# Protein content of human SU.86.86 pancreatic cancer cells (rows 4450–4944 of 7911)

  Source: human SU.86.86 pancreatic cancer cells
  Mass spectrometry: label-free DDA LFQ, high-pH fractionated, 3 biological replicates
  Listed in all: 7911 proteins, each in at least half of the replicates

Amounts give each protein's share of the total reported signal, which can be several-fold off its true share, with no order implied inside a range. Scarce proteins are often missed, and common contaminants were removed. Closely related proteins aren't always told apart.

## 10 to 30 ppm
Gene	Description
ABCG2	Broad substrate specificity ATP-binding cassette transporter ABCG2
ABI2	Abl interactor 2
ABLIM3	Actin-binding LIM protein 3
ACTR8	Actin-related protein 8
ACY1	Aminoacylase-1
ADCY3	Adenylate cyclase type 3
ADI1	Acireductone dioxygenase
AGAP3	Arf-GAP with GTPase, ANK repeat and PH domain-containing protein 3
AGMAT	Guanidino acid hydrolase, mitochondrial
AIDA	Axin interactor, dorsalization-associated protein
AIG1	Androgen-induced gene 1 protein
ALG3	Dol-P-Man:Man(5)GlcNAc(2)-PP-Dol alpha-1,3-mannosyltransferase
ALOX5	Polyunsaturated fatty acid 5-lipoxygenase
ANAPC4	Anaphase-promoting complex subunit 4
AP3S1	AP-3 complex subunit sigma-1
APPL2	DCC-interacting protein 13-beta
ARHGAP29	Rho GTPase-activating protein 29
ARID4A	AT-rich interactive domain-containing protein 4A
ARL2	ADP-ribosylation factor-like protein 2
ASCC1	Activating signal cointegrator 1 complex subunit 1
ASL	Argininosuccinate lyase
ATG7	Ubiquitin-like modifier-activating enzyme ATG7
ATP11C	Phospholipid-transporting ATPase IG
ATP6V1F	V-type proton ATPase subunit F
B3GALT5	Beta-1,3-galactosyltransferase 5
B3GNT2	N-acetyllactosaminide beta-1,3-N-acetylglucosaminyltransferase 2
B3GNT3	N-acetyllactosaminide beta-1,3-N-acetylglucosaminyltransferase 3
BANP	Protein BANP
BET1	BET1 homolog
BICDL2	BICD family-like cargo adapter 2
BLTP2	Bridge-like lipid transfer protein family member 2
BOLA3	BolA-like protein 3
BST1	ADP-ribosyl cyclase/cyclic ADP-ribose hydrolase 2
C5orf22	UPF0489 protein C5orf22
CAMSAP3	Calmodulin-regulated spectrin-associated protein 3
CARD9	Caspase recruitment domain-containing protein 9
CASP3	Caspase-3
CBR4	3-oxoacyl-[acyl-carrier-protein] reductase
CBX4	E3 SUMO-protein ligase CBX4
CCNA2	Cyclin-A2
CCNT1	Cyclin-T1
CCPG1	Cell cycle progression protein 1
CD63	CD63 antigen
CDA	Cytidine deaminase
CDC42EP2	Cdc42 effector protein 2
CDCA5	Sororin
CENPE	Centromere-associated protein E
CEP128	Centrosomal protein of 128 kDa
CEP85	Centrosomal protein of 85 kDa
CEPT1	Choline/ethanolaminephosphotransferase 1
CERS6	Ceramide synthase 6
CGGBP1	CGG triplet repeat-binding protein 1
CHCHD10	Coiled-coil-helix-coiled-coil-helix domain-containing protein 10, mitochondrial
CHEK2	Serine/threonine-protein kinase Chk2
CHMP6	Charged multivesicular body protein 6
CHPF	Chondroitin sulfate synthase 2
CLCN3	H(+)/Cl(-) exchange transporter 3
CLDN11	Claudin-11
CLDN7	Claudin-7
CLIC6	Chloride intracellular channel protein 6
CLP1	Polyribonucleotide 5'-hydroxyl-kinase Clp1
CMBL	Carboxymethylenebutenolidase homolog
COCH	Cochlin
COQ8A	Atypical kinase COQ8A, mitochondrial
CRIP1	Cysteine-rich protein 1
CRYBG3	Very large A-kinase anchor protein
CST6	Cystatin-M
CTNNAL1	Alpha-catulin
CUL7	Cullin-7
CUTA	Protein CutA
CYBC1	Cytochrome b-245 chaperone 1
CYFIP2	Cytoplasmic FMR1-interacting protein 2
DCTPP1	dCTP pyrophosphatase 1
DGUOK	Deoxyguanosine kinase, mitochondrial
DHRS13	Dehydrogenase/reductase SDR family member 13
DHRSX	Polyprenol dehydrogenase
DLGAP4	Disks large-associated protein 4
DNAJB14	DnaJ homolog subfamily B member 14
DNAJB6	DnaJ homolog subfamily B member 6
DOCK5	Dedicator of cytokinesis protein 5
DSN1	Kinetochore-associated protein DSN1 homolog
DUSP3	Dual specificity protein phosphatase 3
EGLN2	Prolyl hydroxylase EGLN2
EHBP1	EH domain-binding protein 1
EIF2AK3	Eukaryotic translation initiation factor 2-alpha kinase 3
ELF2	ETS-related transcription factor Elf-2
ELL	RNA polymerase II elongation factor ELL
ELP3	Elongator complex protein 3
ENSA	Alpha-endosulfine
EPDR1	Mammalian ependymin-related protein 1
EPHA8	Ephrin type-A receptor 8
ERG28	Ergosterol biosynthetic protein 28 homolog
EYA3	Protein phosphatase EYA3
FAM114A2	Protein FAM114A2
FAM83D	Protein FAM83D
FARP2	FERM, ARHGEF and pleckstrin domain-containing protein 2
FASTK	Fas-activated serine/threonine kinase
FBXL12	F-box/LRR-repeat protein 12
FBXL6	F-box/LRR-repeat protein 6
FBXO38	F-box only protein 38
FCGBP	IgGFc-binding protein
FCHO2	F-BAR domain only protein 2
FDX1	Adrenodoxin, mitochondrial
FGFR1OP2	FGFR1 oncogene partner 2
FRAS1	Extracellular matrix organizing protein FRAS1
FRMD8	FERM domain-containing protein 8
FXN	Frataxin, mitochondrial
GABARAPL2	Gamma-aminobutyric acid receptor-associated protein-like 2
GALC	Galactocerebrosidase
GATC	Glutamyl-tRNA(Gln) amidotransferase subunit C, mitochondrial
GATD1	Glutamine amidotransferase-like class 1 domain-containing protein 1
GGA1	ADP-ribosylation factor-binding protein GGA1
GINS3	DNA replication complex GINS protein PSF3
GIT1	ARF GTPase-activating protein GIT1
GLB1L2	Beta-galactosidase-1-like protein 2
GLCE	D-glucuronyl C5-epimerase
GM2A	Ganglioside GM2 activator
GMDS	GDP-mannose 4,6 dehydratase
GNPTG	N-acetylglucosamine-1-phosphotransferase subunit gamma
GOLGA1	Golgin subfamily A member 1
GORAB	RAB6-interacting golgin
GPATCH11	G patch domain-containing protein 11
GPR180	Integral membrane protein GPR180
GTF3C6	General transcription factor 3C polypeptide 6
GYS1	Glycogen [starch] synthase, muscle
HERC1	Probable E3 ubiquitin-protein ligase HERC1
HID1	Protein HID1
HLA-E	HLA class I histocompatibility antigen, alpha chain E
HOXB4	Homeobox protein Hox-B4
HOXB6	Homeobox protein Hox-B6
HPF1	Histone PARylation factor 1
HYI	Putative hydroxypyruvate isomerase
IAH1	Isoamyl acetate-hydrolyzing esterase 1 homolog
ICMT	Protein-S-isoprenylcysteine O-methyltransferase
IFNGR1	Interferon gamma receptor 1
IKBKG	NF-kappa-B essential modulator
IL1RAP	Interleukin-1 receptor accessory protein
INPP1	Inositol polyphosphate 1-phosphatase
IREB2	Iron-responsive element-binding protein 2
IRF3	Interferon regulatory factor 3
IRGQ	Immunity-related GTPase family Q protein
ITFG1	T-cell immunomodulatory protein
ITGA5	Integrin alpha-5
JUND	Transcription factor JunD
KCNAB2	Voltage-gated potassium channel subunit beta-2
L3MBTL3	Lethal(3)malignant brain tumor-like protein 3
LAMTOR4	Ragulator complex protein LAMTOR4
LDLRAP1	Low density lipoprotein receptor adapter protein 1
LENG8	Leukocyte receptor cluster member 8
LHPP	Phospholysine phosphohistidine inorganic pyrophosphate phosphatase
LIMS1	LIM and senescent cell antigen-like-containing domain protein 1
LMBRD1	Lysosomal cobalamin transport escort protein LMBD1
LOXL2	Lysyl oxidase homolog 2
LPCAT2	Lysophosphatidylcholine acyltransferase 2
LRP10	Low-density lipoprotein receptor-related protein 10
LSM7	U6 snRNA-associated Sm-like protein LSm7
LTBR	Tumor necrosis factor receptor superfamily member 3
LYPLAL1	Lysophospholipase-like protein 1
MAN2A2	Alpha-mannosidase 2x
MAN2B2	Epididymis-specific alpha-mannosidase
MAP4K3	Mitogen-activated protein kinase kinase kinase kinase 3
MARK3	MAP/microtubule affinity-regulating kinase 3
MAU2	MAU2 chromatid cohesion factor homolog
MB21D2	Nucleotidyltransferase MB21D2
MBP	Myelin basic protein
MCL1	Induced myeloid leukemia cell differentiation protein Mcl-1
MFSD6	Major facilitator superfamily domain-containing protein 6
MGAT4B	Alpha-1,3-mannosyl-glycoprotein 4-beta-N-acetylglucosaminyltransferase B
MGAT5	Alpha-1,6-mannosylglycoprotein 6-beta-N-acetylglucosaminyltransferase A
MICALL2	MICAL-like protein 2
MICU2	Calcium uptake protein 2, mitochondrial
MIS18BP1	Mis18-binding protein 1
MLKL	Mixed lineage kinase domain-like protein
MLYCD	Malonyl-CoA decarboxylase, mitochondrial
MPI	Mannose-6-phosphate isomerase
MRFAP1	MORF4 family-associated protein 1
MRPL42	Large ribosomal subunit protein mL42
MRPS21	Small ribosomal subunit protein bS21m
MTARC2	Mitochondrial amidoxime reducing component 2
MTFR1	Mitochondrial fission regulator 1
MTG2	Mitochondrial ribosome-associated GTPase 2
MTHFS	5-formyltetrahydrofolate cyclo-ligase
MX1	Interferon-induced GTP-binding protein Mx1
MYL3/MYL1	Myosin light chain 3
NCK1	SH2/SH3 adapter protein NCK1
NDFIP1	NEDD4 family-interacting protein 1
NDUFAF5	Arginine-hydroxylase NDUFAF5, mitochondrial
NDUFAF6	NADH dehydrogenase (ubiquinone) complex I, assembly factor 6
NECAP1	Adaptin ear-binding coat-associated protein 1
NEDD4	E3 ubiquitin-protein ligase NEDD4
NFYC	Nuclear transcription factor Y subunit gamma
NGRN	Neugrin
NHLRC3	NHL repeat-containing protein 3
NID1	Nidogen-1
NLRP2	NACHT, LRR and PYD domains-containing protein 2
NLRX1	NLR family member X1
NPAT	Protein NPAT
NR2F6	Nuclear receptor subfamily 2 group F member 6
NRDE2	Nuclear exosome regulator NRDE2
NSMCE1	Non-structural maintenance of chromosomes element 1 homolog
NT5C	5'(3')-deoxyribonucleotidase, cytosolic type
NTHL1	Endonuclease III-like protein 1
OBI1	ORC ubiquitin ligase 1
OCC1	Overexpressed in colon carcinoma 1 protein
OGA	Protein O-GlcNAcase
OXSM	3-oxoacyl-[acyl-carrier-protein] synthase, mitochondrial
P3H4	Endoplasmic reticulum protein SC65
PACC1	Proton-activated chloride channel
PACS1	Phosphofurin acidic cluster sorting protein 1
PAPOLG	Poly(A) polymerase gamma
PAXX	Protein PAXX
PCNX3	Pecanex-like protein 3
PCSK6	Proprotein convertase subtilisin/kexin type 6
PDCD2L	Programmed cell death protein 2-like
PDLIM4	PDZ and LIM domain protein 4
PDZD11	PDZ domain-containing protein 11
PELO	Protein pelota homolog
PEX1	Peroxisomal ATPase PEX1
PEX16	Peroxisomal membrane protein PEX16
PGM2L1	Glucose 1,6-bisphosphate synthase
PHC3	Polyhomeotic-like protein 3
PIGG	GPI ethanolamine phosphate transferase 2, catalytic subunit
PIGO	GPI ethanolamine phosphate transferase 3, catalytic subunit
PIH1D1	PIH1 domain-containing protein 1
PIP4K2B	Phosphatidylinositol 5-phosphate 4-kinase type-2 beta
PKMYT1	Membrane-associated tyrosine- and threonine-specific cdc2-inhibitory kinase
PLCD3	1-phosphatidylinositol 4,5-bisphosphate phosphodiesterase delta-3
PLCG1	1-phosphatidylinositol 4,5-bisphosphate phosphodiesterase gamma-1
PLPP2	Phospholipid phosphatase 2
PLPP3	Phospholipid phosphatase 3
PMS1	PMS1 protein homolog 1
PMVK	Phosphomevalonate kinase
POLR2J/POLR2J3/POLR2J2	DNA-directed RNA polymerase II subunit RPB11-a
PPM1A	Protein phosphatase 1A
PPP1R13L	RelA-associated inhibitor
PPP2R5A	Serine/threonine-protein phosphatase 2A 56 kDa regulatory subunit alpha isoform
PRAF2	PRA1 family protein 2
PREPL	Prolyl endopeptidase-like
PRKAG1	5'-AMP-activated protein kinase subunit gamma-1
PRPSAP1	Phosphoribosyl pyrophosphate synthase-associated protein 1
PSMF1	Proteasome inhibitor PI31 subunit
PTDSS2	Phosphatidylserine synthase 2
PTER	N-acetyltaurine hydrolase
PTRHD1	Putative peptidyl-tRNA hydrolase PTRHD1
RAB20	Ras-related protein Rab-20
RAB4A	Ras-related protein Rab-4A
RABGAP1	Rab GTPase-activating protein 1
RASSF8	Ras association domain-containing protein 8
RBMXL1	RNA binding motif protein, X-linked-like-1
RCE1	CAAX prenyl protease 2
RECQL5	ATP-dependent DNA helicase Q5
RETREG2	Reticulophagy regulator 2
RHOB	Rho-related GTP-binding protein RhoB
RLIG1	RNA ligase 1
RNF114	E3 ubiquitin-protein ligase RNF114
RPE	Ribulose-phosphate 3-epimerase
RPP25	Ribonuclease P protein subunit p25
RREB1	Ras-responsive element-binding protein 1
RRN3	RNA polymerase I-specific transcription initiation factor RRN3
RSBN1	Lysine-specific demethylase 9
RSPRY1	RING finger and SPRY domain-containing protein 1
RSRC2	Arginine/serine-rich coiled-coil protein 2
SAMD1	Sterile alpha motif domain-containing protein 1
SBF1	Myotubularin-related protein 5
SCO2	Protein SCO2 homolog, mitochondrial
SEMA3A	Semaphorin-3A
SEMA3C	Semaphorin-3C
SETDB1	Histone-lysine N-methyltransferase SETDB1
SEZ6L2	Seizure 6-like protein 2
SF3B5	Splicing factor 3B subunit 5
SH3PXD2B	SH3 and PX domain-containing protein 2B
SLC12A9	Solute carrier family 12 member 9
SLC1A4	Neutral amino acid transporter A
SLC25A19	Mitochondrial thiamine pyrophosphate carrier
SLC26A4	Pendrin
SLC35A2	UDP-galactose translocator
SLC35A4	SLC35A4 upstream open reading frame protein
SLC39A11	Zinc transporter ZIP11
SLC4A7	Sodium bicarbonate cotransporter 3
SMAP1	Stromal membrane-associated protein 1
SMG8	Nonsense-mediated mRNA decay factor SMG8
SMPD2	Sphingomyelin phosphodiesterase 2
SNAP29	Synaptosomal-associated protein 29
SNRNP27	U4/U6.U5 small nuclear ribonucleoprotein 27 kDa protein
SOWAHA	Ankyrin repeat domain-containing protein SOWAHA
SP110	Sp110 nuclear body protein
SPC25	Kinetochore protein Spc25
SPINDOC	Spindlin interactor and repressor of chromatin-binding protein
SPPL2A	Signal peptide peptidase-like 2A
SSU72	RNA polymerase II subunit A C-terminal domain phosphatase SSU72
STK11IP	Serine/threonine-protein kinase 11-interacting protein
STMN2	Stathmin-2
STXBP5	Syntaxin-binding protein 5
SURF1	Surfeit locus protein 1
SYK	Tyrosine-protein kinase SYK
SYT1	Synaptotagmin-1
SYVN1	E3 ubiquitin-protein ligase synoviolin
TAB2	TGF-beta-activated kinase 1 and MAP3K7-binding protein 2
TAF7	Transcription initiation factor TFIID subunit 7
TARBP2	RISC-loading complex subunit TARBP2
TBC1D10A	TBC1 domain family member 10A
TBCC	Tubulin-specific chaperone C
TBP/TBPL2	TATA-box-binding protein
TCF25	Ribosome quality control complex subunit TCF25
TDRKH	Tudor and KH domain-containing protein
TENT4B	Terminal nucleotidyltransferase 4B
TEP1	Telomerase protein component 1
TEX2	Testis-expressed protein 2
TGFB2	Transforming growth factor beta-2 proprotein
TGFBR2	TGF-beta receptor type-2
TMBIM1	Protein lifeguard 3
TMBIM6	Bax inhibitor 1
TMEM230	Transmembrane protein 230
TMEM256	Transmembrane protein 256
TMEM51	Transmembrane protein 51
TMEM63A	Mechanosensitive cation channel TMEM63A
TMEM9B	Transmembrane protein 9B
TOM1L1	TOM1-like protein 1
TOR3A	Torsin-3A
TRIM47	E3 ubiquitin-protein ligase TRIM47
TRIQK	Triple QxxK/R motif-containing protein
TRIT1	tRNA dimethylallyltransferase
TRMU	Mitochondrial tRNA-specific 2-thiouridylase 1
TSPAN6	Tetraspanin-6
TSSC4	U5 small nuclear ribonucleoprotein TSSC4
TTI1	TELO2-interacting protein 1 homolog
TYMS	Thymidylate synthase
UBAC2	Ubiquitin-associated domain-containing protein 2
UBFD1	Ubiquitin domain-containing protein UBFD1
UBIAD1	UbiA prenyltransferase domain-containing protein 1
UFC1	Ubiquitin-fold modifier-conjugating enzyme 1
UGGT2	UDP-glucose:glycoprotein glucosyltransferase 2
UIMC1	BRCA1-A complex subunit RAP80
ULBP3	UL16-binding protein 3
URI1	Unconventional prefoldin RPB5 interactor 1
USP1	Ubiquitin carboxyl-terminal hydrolase 1
USP22	Ubiquitin carboxyl-terminal hydrolase 22
USP8	Ubiquitin carboxyl-terminal hydrolase 8
VAMP2	Vesicle-associated membrane protein 2
VMA12	Vacuolar ATPase assembly protein VMA12
VPS11	Vacuolar protein sorting-associated protein 11 homolog
VPS18	Vacuolar protein sorting-associated protein 18 homolog
VPS26B	Vacuolar protein sorting-associated protein 26B
VPS28	Vacuolar protein sorting-associated protein 28 homolog
VPS50	Syndetin
VTI1A	Vesicle transport through interaction with t-SNAREs homolog 1A
WASH3P/WASH2P	Putative WAS protein family homolog 3
WASL	Actin nucleation-promoting factor WASL
WDR45B	WD repeat domain phosphoinositide-interacting protein 3
WDR48	WD repeat-containing protein 48
XPR1	Solute carrier family 53 member 1
XXYLT1	Xyloside xylosyltransferase 1
YEATS2	YEATS domain-containing protein 2
YEATS4	YEATS domain-containing protein 4
YIPF2	Protein YIPF2
YIPF6	Protein YIPF6
YJU2	Splicing factor YJU2
YTHDC2	3'-5' RNA helicase YTHDC2
ZBTB11	Zinc finger and BTB domain-containing protein 11
ZDHHC20	Palmitoyltransferase ZDHHC20
ZFP91	E3 ubiquitin-protein ligase ZFP91
ZMYM1	Zinc finger MYM-type protein 1
ZMYM3	Zinc finger MYM-type protein 3
ZNF292	Zinc finger protein 292
ZNFX1	NFX1-type zinc finger-containing protein 1

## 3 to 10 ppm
Gene name	Protein
ACAP2	Arf-GAP with coiled-coil, ANK repeat and PH domain-containing protein 2
AKT1	RAC-alpha serine/threonine-protein kinase
AMOTL2	Angiomotin-like protein 2
ANKRD46	Ankyrin repeat domain-containing protein 46
ARRDC1	Arrestin domain-containing protein 1
ATL1	Atlastin-1
B4GAT1	Beta-1,4-glucuronyltransferase 1
BCL10	B-cell lymphoma/leukemia 10
BCL7B	B-cell CLL/lymphoma 7 protein family member B
BLTP1	Bridge-like lipid transfer protein family member 1
C1GALT1	Glycoprotein-N-acetylgalactosamine 3-beta-galactosyltransferase 1
C1GALT1C1	C1GALT1-specific chaperone 1
C1orf174	UPF0688 protein C1orf174
C9orf78	Splicing factor C9orf78
CAMLG	Guided entry of tail-anchored proteins factor CAMLG
CDC42BPA	Serine/threonine-protein kinase MRCK alpha
CEACAM6	Cell adhesion molecule CEACAM6
CHMP3	Charged multivesicular body protein 3
CHTF8	Chromosome transmission fidelity protein 8 homolog
CIZ1	Cip1-interacting zinc finger protein
CLASRP	CLK4-associating serine/arginine rich protein
CLDN1	Claudin-1
CWF19L2	CWF19-like protein 2
DCAF8	DDB1- and CUL4-associated factor 8
DHX32	Putative pre-mRNA-splicing factor ATP-dependent RNA helicase DHX32
DHX40	Probable ATP-dependent RNA helicase DHX40
DNAJB4	DnaJ homolog subfamily B member 4
DNMT3A	DNA (cytosine-5)-methyltransferase 3A
EFCAB14	EF-hand calcium-binding domain-containing protein 14
ELMO2	Engulfment and cell motility protein 2
ESS2	Splicing factor ESS-2 homolog
ETS1	Protein C-ets-1
FBLIM1	Filamin-binding LIM protein 1
FIS1	Mitochondrial fission 1 protein
FMC1	Protein FMC1 homolog
FNBP1	Formin-binding protein 1
GALK1	Galactokinase
GJB3	Gap junction beta-3 protein
GMEB2	Glucocorticoid modulatory element-binding protein 2
GPALPP1	GPALPP motifs-containing protein 1
GPAT4	Glycerol-3-phosphate acyltransferase 4
HELZ	Probable helicase with zinc finger domain
HMGN1	Non-histone chromosomal protein HMG-14
HSPA2	Heat shock-related 70 kDa protein 2
ICAM2	Intercellular adhesion molecule 2
IGBP1	Immunoglobulin-binding protein 1
ING5	Inhibitor of growth protein 5
IPO11	Importin-11
KIF3B	Kinesin-like protein KIF3B
LIAS	Lipoyl synthase, mitochondrial
LIPH	Lipase member H
LYRM4	LYR motif-containing protein 4
MARK1	Serine/threonine-protein kinase MARK1
MED6	Mediator of RNA polymerase II transcription subunit 6
MICU1	Calcium uptake protein 1, mitochondrial
MIS12	Protein MIS12 homolog
MMADHC	Cobalamin trafficking protein CblD
MTBP	Mdm2-binding protein
MTERF4	Transcription termination factor 4, mitochondrial
MTPN	Myotrophin
MUC4	Mucin-4
MUL1	Mitochondrial ubiquitin ligase activator of NFKB 1
NAA20	N-alpha-acetyltransferase 20
NAA35	N-alpha-acetyltransferase 35, NatC auxiliary subunit
NABP2	SOSS complex subunit B1
NCBP2AS2	Protein NCBP2AS2
NEDD4L	E3 ubiquitin-protein ligase NEDD4-like
NME7	Nucleoside diphosphate kinase homolog 7
NOL12	Nucleolar protein 12
NSL1	Kinetochore-associated protein NSL1 homolog
NUDCD2	NudC domain-containing protein 2
OSBPL2	Oxysterol-binding protein-related protein 2
PCBD1	Pterin-4-alpha-carbinolamine dehydratase
PDRG1	p53 and DNA damage-regulated protein 1
PEX11B	Peroxisomal membrane protein 11B
PEX19	Peroxisomal biogenesis factor 19
PLEKHA2	Pleckstrin homology domain-containing family A member 2
PMS2	Mismatch repair endonuclease PMS2
POLE2	DNA polymerase epsilon subunit 2
POTEE/POTEF	POTE ankyrin domain family member E
PPIL3	Peptidyl-prolyl cis-trans isomerase-like 3
PPP6R1	Serine/threonine-protein phosphatase 6 regulatory subunit 1
PSMD10	26S proteasome non-ATPase regulatory subunit 10
PUSL1	tRNA pseudouridine synthase-like 1
RAB2B	Ras-related protein Rab-2B
RABEP1	Rab GTPase-binding effector protein 1
RABL6	Rab-like protein 6
RAD1	Cell cycle checkpoint protein RAD1
RANBP10	Ran-binding protein 10
RNF13	E3 ubiquitin-protein ligase RNF13
RPTOR	Regulatory-associated protein of mTOR
SALL2	Sal-like protein 2
SGF29	SAGA-associated factor 29
SH3BGRL	Adapter SH3BGRL
SHCBP1	SHC SH2 domain-binding protein 1
SLC27A3	Long-chain fatty acid transport protein 3
SLC30A9	Proton-coupled zinc antiporter SLC30A9, mitochondrial
SMAD3	Mothers against decapentaplegic homolog 3
SNX13	Sorting nexin-13
SPAG7	Sperm-associated antigen 7
SPG21	Maspardin
STK4	Serine/threonine-protein kinase 4
STX10	Syntaxin-10
TADA1	Transcriptional adapter 1
TAF6L	TAF6-like RNA polymerase II p300/CBP-associated factor-associated factor 65 kDa subunit 6L
TAF8	Transcription initiation factor TFIID subunit 8
TBC1D23	TBC1 domain family member 23
TBC1D4	TBC1 domain family member 4
TBC1D9B	TBC1 domain family member 9B
THAP12	52 kDa repressor of the inhibitor of the protein kinase
TMEM167A	Protein kish-A
TOP3A	DNA topoisomerase 3-alpha
TPCN1	Two pore channel protein 1
TRAPPC4	Trafficking protein particle complex subunit 4
TRIM5	Tripartite motif-containing protein 5
TRPT1	tRNA 2'-phosphotransferase 1
TRUB2	Pseudouridylate synthase TRUB2, mitochondrial
TSTD1	Thiosulfate:glutathione sulfurtransferase
TUBB4A	Tubulin beta-4A chain
UBE2A	Ubiquitin-conjugating enzyme E2 A
UEVLD	Ubiquitin-conjugating enzyme E2 variant 3
USP19	Ubiquitin carboxyl-terminal hydrolase 19
WDR76	WD repeat-containing protein 76
WRAP53	Telomerase Cajal body protein 1
XRCC3	DNA repair protein XRCC3
YIF1B	Protein YIF1B
ZC3H7B	Zinc finger CCCH domain-containing protein 7B
ZC3H8	Zinc finger CCCH domain-containing protein 8
ZMYND11	Zinc finger MYND domain-containing protein 11
ZNF830	Zinc finger protein 830